B2M (Beta-2-microglobulin) in Ovis aries

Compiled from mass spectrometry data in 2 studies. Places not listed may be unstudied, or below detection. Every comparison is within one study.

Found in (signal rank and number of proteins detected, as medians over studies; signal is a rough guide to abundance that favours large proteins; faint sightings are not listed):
* liver; #1500 of 3400 (1 study)

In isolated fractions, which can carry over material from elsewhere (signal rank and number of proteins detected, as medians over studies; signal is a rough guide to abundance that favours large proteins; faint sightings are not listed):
* amniotic epithelial cells, microvesicle-depleted culture medium; #23 of 2100 (1 study)
* amniotic epithelial cells, culture medium; #59 of 2400 (1 study)